== hpgds.S, glutathione transferase in Xenopus laevis ==

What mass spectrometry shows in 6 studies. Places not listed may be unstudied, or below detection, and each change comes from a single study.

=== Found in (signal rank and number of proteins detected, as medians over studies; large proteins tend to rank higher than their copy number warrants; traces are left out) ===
oocytes | rank 21 of 5100 (1 study)
D11 blastomere | rank 24 of 430 (1 study)
blastomeres | rank 42 of 100 (1 study)
animal cap blastomeres | rank 130 of 740 (1 study)

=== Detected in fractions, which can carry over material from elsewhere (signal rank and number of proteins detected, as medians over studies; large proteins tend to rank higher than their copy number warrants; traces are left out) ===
D11 blastomere, aspirated subcellular portion | rank 39 of 1200 (1 study)
egg extract, sucrose gradient fraction | rank 430 of 2000 (1 study)

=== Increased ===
dexamethasone (72 h) vs not induced — Xenopus laevis A6-MCI kidney epithelial cells (inducible Multicilin) — 1.7-fold (n=3)